LOC100272558, Alpha/beta-Hydrolases superfamily protein in Zea mays

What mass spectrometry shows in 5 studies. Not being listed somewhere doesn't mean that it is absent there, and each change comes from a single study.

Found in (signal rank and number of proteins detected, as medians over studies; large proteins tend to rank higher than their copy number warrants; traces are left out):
- root  #620 of 3200 (2 studies, 500 to 740)
- root (Zea mays with Herbaspirillum seropedicae)  #420 of 1000 (1 study)
- leaf  #540 of 1500 (2 studies, 380 to 700)